Thop1 Thimet oligopeptidase in Mus musculus (entries 1 to 215 of 430)

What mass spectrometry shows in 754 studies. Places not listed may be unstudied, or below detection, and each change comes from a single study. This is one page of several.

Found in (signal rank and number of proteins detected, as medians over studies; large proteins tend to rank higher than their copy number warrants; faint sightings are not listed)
  spermatocytes  #90 of 7000 (1 study)
  NSC-34 cells  #160 of 6300 (1 study)
  spermatogonia  #170 of 5900 (2 studies, 150 to 180)
  late 2-cell embryo  #200 of 5200 (2 studies)
  round spermatids  #230 of 6100 (2 studies, 150 to 310)
  late 1-cell embryo  #220 of 5200 (2 studies, 200 to 240)
  testis  #220 of 5200 (9 studies, middle half 210 to 330)
  full-grown oocytes  #170 of 3200 (2 studies, 160 to 190)
  N9 microglia  #260 of 6300 (1 study)
  MII oocytes  #210 of 3800 (4 studies, 180 to 310)
  cortical astrocytes  #290 of 6500 (1 study)
  germinal vesicle oocytes  #220 of 3800 (2 studies)
  8-cell embryo  #160 of 1900 (4 studies, 120 to 180)
  embryo  #270 of 5400 (2 studies, 220 to 320)
  morula  #190 of 2400 (4 studies, 100 to 240)
  2-cell embryo  #160 of 1800 (2 studies, 150 to 180)
  1-cell embryo  #180 of 2000 (2 studies, 150 to 210)
  saliva  #210 of 2700 (1 study)
  4-cell embryo  #170 of 1700 (4 studies, 100 to 190)
  gastruloids  #300 of 5000 (1 study)
  NCU10K cells  #250 of 3600 (1 study)
  cortical cultures (Mus musculus with Human alphaherpesvirus 1)  #280 of 4100 (1 study)
  blastocyst  #280 of 4200 (5 studies, 180 to 450)
  oocytes  #200 of 2000 (9 studies, middle half 140 to 330)
  lymph node T cells  #410 of 7000 (1 study)
  head  #390 of 5800 (1 study)
  cortical cultures  #330 of 4200 (1 study)
  LLC cells  #380 of 5500 (1 study)
  paw skin  #440 of 6900 (2 studies)
  metaphase II oocytes  #220 of 1600 (1 study)
  mini-oocytes  #420 of 6000 (1 study)
  somites  #480 of 7500 (1 study)
  B16-F10 cells  #500 of 7400 (1 study)
  cortical neurons (Mus musculus with West Nile virus)  #410 of 4800 (1 study)
  posterior presomitic mesoderm  #500 of 7400 (1 study)
  anterior presomitic mesoderm  #510 of 7500 (1 study)
  forepaw  #350 of 3500 (1 study)
  embryo head  #530 of 7400 (1 study)
  cultured hippocampal neurons  #420 of 4400 (1 study)
  prefrontal cortex  #470 of 5600 (4 studies, 330 to 740)
  LM3 cells  #480 of 5800 (1 study)
  oocytes and preimplantation embryos  #320 of 2600 (1 study)
  retinal progenitor cells  #450 of 4700 (1 study)
  reticulocytes  #300 of 2000 (1 study)
  MH22a cells  #550 of 6300 (1 study)
  lens fiber cells  #330 of 2300 (1 study)
  B16 cells  #520 of 5600 (1 study)
  spinal cord neural stem cells  #510 of 5400 (1 study)
  neocortex  #510 of 5100 (1 study)
  neuroblastoma tumor  #640 of 8200 (2 studies, 500 to 790)
  ovary  #600 of 6900 (2 studies, 540 to 660)
  fibroblasts  #580 of 6400 (2 studies, 470 to 680)
  thalamus  #680 of 8800 (1 study)
  lung fibroblasts  #610 of 7100 (1 study)
  CGR8 cells  #560 of 6000 (1 study)
  BV-2 cells  #580 of 6000 (5 studies, 400 to 960)
  muscle satellite cells  #390 of 2700 (1 study)
  back skin dermis  #330 of 1900 (1 study)
  muscle stem cells  #580 of 5900 (2 studies, 470 to 690)
  diaphragm  #600 of 6100 (1 study)
  lens  #430 of 3100 (2 studies, 350 to 500)
  pancreas  #540 of 4800 (4 studies, 260 to 1000)
  skin fibroblasts  #580 of 5400 (1 study)
  activated CD4+ T cells  #550 of 4600 (2 studies, 480 to 620)
  lacrimal gland  #320 of 1500 (1 study)
  ML-1 cells  #700 of 7000 (1 study)
  blood progenitor cells  #760 of 8300 (1 study)
  spinal cord stem cell cultures  #600 of 4900 (1 study)
  IMG microglial cells  #770 of 7700 (2 studies, 660 to 880)
  glomeruli  #860 of 9700 (1 study)
  γδT17 cells  #690 of 6100 (1 study)
  marginal zone B cells  #620 of 4900 (1 study)
  splenic marginal zone B cells  #620 of 4900 (1 study)
  iKras PDAC cells  #640 of 5100 (1 study)
  forebrain excitatory neurons  #620 of 4700 (1 study)
  back skin  #550 of 3600 (1 study)
  KPK cells  #550 of 3700 (1 study)
  activated splenocytes  #650 of 5000 (1 study)
  embryonic stem cells  #660 of 5000 (25 studies, middle half 490 to 1000)
  muscle  #560 of 3500 (2 studies, 550 to 560)
  neural retina  #750 of 6200 (2 studies, 650 to 840)
  immortalized macrophages  #560 of 3400 (2 studies, 340 to 790)
  reprogrammed hepatocytes  #600 of 3800 (1 study)
  lung adenocarcinoma cells  #720 of 5500 (1 study)
  sperm  #630 of 4200 (3 studies, 590 to 930)
  submandibular gland  #620 of 3900 (1 study)
  forebrain  #680 of 4700 (2 studies, 510 to 850)
  spleen B cells  #780 of 5900 (2 studies, 720 to 830)
  Th2 cells  #880 of 7200 (2 studies, 880 to 900)
  Ba/F3 cells  #740 of 4900 (3 studies, 690 to 910)
  hippocampal slice culture  #450 of 1800 (1 study)
  bEnd.3 cells  #780 of 5300 (2 studies, 600 to 970)
  pancreatic epithelial cells  #790 of 5400 (1 study)
  alveolar type 2 cells  #660 of 3700 (1 study)
  midbrain  #770 of 5100 (1 study)
  embryonic fibroblasts  #820 of 5500 (23 studies, middle half 630 to 1200)
  pancreatic cancer organoids  #800 of 5100 (1 study)
  CLU177 cells  #720 of 4100 (1 study)
  spleen T cells  #650 of 3300 (1 study)
  cortico-hippocampal neurons  #690 of 3800 (1 study)
  bone marrow pro/pre-B cells  #740 of 4200 (1 study)
  activated B cells  #1000 of 7800 (2 studies, 880 to 1100)
  MPC3 cells  #580 of 2500 (1 study)
  RAW264.7 cells (Mus musculus with Streptococcus suis)  #620 of 2800 (1 study)
  cortical neurons  #820 of 4900 (9 studies, middle half 500 to 960)
  E0771 cells  #910 of 6000 (1 study)
  T cells  #840 of 5100 (4 studies, 490 to 1300)
  mIMCD-3 cells  #850 of 5100 (2 studies, 620 to 1100)
  rectus femoris muscle  #620 of 2700 (1 study)
  naive CD4+ T cells  #700 of 3500 (4 studies, 580 to 1100)
  Hoxb8-FL cells  #620 of 2600 (1 study)
  blood plasma  #600 of 2400 (1 study)
  retina  #760 of 3800 (14 studies, middle half 630 to 1000)
  podocytes  #910 of 5500 (2 studies, 740 to 1100)
  C2C12 myotubes  #750 of 3700 (4 studies, 550 to 1100)
  neural progenitor cells  #850 of 4600 (2 studies, 650 to 1100)
  preCFU-E bone marrow progenitors  #840 of 4400 (1 study)
  dorsal root ganglion  #1100 of 7900 (3 studies, 1100 to 1200)
  cortex  #730 of 3400 (4 studies, 200 to 1000)
  ventral tegmental area  #720 of 3200 (1 study)
  dentate gyrus granule cell layer  #790 of 3700 (1 study)
  lung tumor-derived cells  #550 of 1800 (1 study)
  bone marrow inflammatory monocytes  #1100 of 6700 (1 study)
  stomach  #1200 of 7700 (3 studies, 1000 to 1300)
  Neuro-2a cells  #950 of 5200 (4 studies, 590 to 1300)
  striatum  #970 of 5400 (8 studies, middle half 740 to 1300)
  inhibitory forebrain neurons  #810 of 3800 (1 study)
  lung tumor  #930 of 5000 (2 studies, 450 to 1400)
  naive CD8+ T cells  #920 of 4700 (2 studies, 750 to 1100)
  cerebral cortex  #900 of 4500 (15 studies, middle half 740 to 940)
  seminal vesicle  #320 of 560 (1 study)
  hippocampus  #890 of 4200 (43 studies, middle half 620 to 1100)
  CD8+ T cells  #1100 of 6500 (15 studies, middle half 860 to 1700)
  corpus callosum  #980 of 5100 (2 studies, 760 to 1200)
  flexor digitorum brevis muscle  #570 of 1700 (1 study)
  spleen  #1100 of 6300 (12 studies, middle half 900 to 1600)
  preMegE bone marrow progenitors  #910 of 4200 (1 study)
  extensor digitorum longus muscle  #820 of 3400 (2 studies, 540 to 1100)
  neural stem cells  #840 of 3600 (4 studies, 640 to 1200)
  hypothalamus  #890 of 3900 (9 studies, middle half 740 to 990)
  NIH-3T3 cells  #1000 of 4900 (7 studies, 640 to 1900)
  hippocampal neurons  #1200 of 7300 (2 studies, 840 to 1600)
  suprachiasmatic nucleus  #560 of 1500 (1 study)
  Pfa1 cells  #920 of 4100 (1 study)
  sublingual gland  #900 of 3900 (1 study)
  liver sinusoidal endothelial cells  #1200 of 6500 (1 study)
  TtT/GF cells  #650 of 2000 (1 study)
  cytotoxic T cells  #1200 of 6600 (5 studies, 930 to 1300)
  peritoneal mast cells  #1000 of 4700 (1 study)
  brain  #980 of 4400 (44 studies, middle half 600 to 1200)
  pluripotent stem cells  #1200 of 7000 (1 study)
  pancreatic islets  #1100 of 5700 (6 studies, 1000 to 1300)
  cortical thymic epithelial cells  #810 of 2900 (1 study)
  CD4+ T cells  #1200 of 6600 (8 studies, middle half 800 to 1500)
  small cell lung cancer cells  #1100 of 5700 (1 study)
  mammary tumor cells  #790 of 2800 (2 studies, 460 to 1100)
  hippocampal CA pyramidal cell layer  #920 of 3800 (1 study)
  embryonic cerebral cortex  #1200 of 6200 (2 studies, 1000 to 1400)
  C2C12 cells  #1200 of 6100 (2 studies)
  astrocytes  #1300 of 6800 (2 studies, 970 to 1600)
  C2C12 myoblasts  #640 of 1700 (1 study)
  Th17 cells  #1000 of 4600 (2 studies, 730 to 1400)
  pancreatic cancer cells  #1300 of 7100 (1 study)
  MEF cells  #1100 of 5100 (1 study)
  olfactory bulb  #940 of 3600 (3 studies, 620 to 1500)
  primary neurons  #1500 of 9200 (1 study)
  small intestine  #1200 of 6000 (2 studies, 1100 to 1400)
  T-cell blasts  #1000 of 4100 (1 study)
  colon (Mus musculus with Citrobacter rodentium)  #1100 of 4700 (1 study)
  AML12 cells  #1000 of 4100 (3 studies, 520 to 1200)
  tail tendon  #770 of 2300 (1 study)
  skin  #820 of 2600 (4 studies, 680 to 1000)
  microglia  #1200 of 5600 (10 studies, middle half 1100 to 1400)
  jejunum  #1100 of 4500 (4 studies, 650 to 1500)
  quadriceps muscle  #900 of 3100 (3 studies, 770 to 1400)
  gastric epithelial cells  #1100 of 4400 (1 study)
  cardiac outflow tract  #1300 of 6200 (1 study)
  kidney glomerulus  #1500 of 8800 (1 study)
  immortalized bone marrow-derived macrophages  #1100 of 4400 (5 studies, 360 to 1900)
  AML cells  #1300 of 5600 (1 study)
  peritoneal macrophages  #1400 of 6800 (1 study)
  preosteoclasts  #1300 of 5600 (1 study)
  large intestine  #1500 of 7300 (1 study)
  pericytes  #1200 of 5000 (1 study)
  soleus muscle  #1000 of 3500 (8 studies, middle half 670 to 1200)
  skeletal muscle  #980 of 3300 (15 studies, middle half 710 to 1300)
  heart left ventricle  #920 of 2900 (4 studies, 660 to 1400)
  primary myoblasts  #1200 of 5000 (2 studies, 760 to 1700)
  sciatic nerve  #1400 of 6400 (5 studies, 630 to 1900)
  nucleus accumbens  #760 of 1900 (3 studies, 700 to 1000)
  cerebellum  #1200 of 4500 (10 studies, middle half 970 to 1400)
  peritoneal exudate cells  #1200 of 4700 (1 study)
  RAW264.7 cells  #1300 of 5300 (3 studies, 1100 to 1500)
  glomerular endothelial cells  #1200 of 4000 (1 study)
  frontal cortex  #1300 of 5400 (2 studies, 1000 to 1700)
  lung  #1400 of 5700 (18 studies, middle half 1100 to 1900)
  brainstem  #1300 of 5000 (2 studies, 1100 to 1600)
  ear dermis  #830 of 2000 (1 study)
  natural killer cells  #1300 of 4600 (1 study)
  heart infarct border zone  #1000 of 2900 (1 study)
  cortical GFP-negative cells  #1200 of 3900 (2 studies, 940 to 1500)
  B cells  #1500 of 6000 (3 studies, 720 to 1500)
  liver endothelial cells  #1200 of 4100 (1 study)
  mesangial cells  #1200 of 3500 (1 study)
  lung neutrophils  #1200 of 4000 (2 studies, 1000 to 1500)
  tear fluid  #640 of 1100 (1 study)
  spinal cord  #1100 of 3300 (5 studies, 830 to 1700)
  tenocytes  #1600 of 6200 (1 study)
  cultured microglia  #1700 of 7000 (1 study)
  thoracic aorta  #1800 of 7900 (1 study)
  alveolar macrophages  #1300 of 4000 (1 study)
  subcutaneous adipose tissue  #1600 of 6200 (2 studies, 1000 to 2100)
  visceral adipose tissue  #1600 of 6300 (2 studies, 1100 to 2100)
  bone marrow  #1400 of 4400 (4 studies, 1100 to 2400)
  triceps brachii muscle  #920 of 2000 (1 study)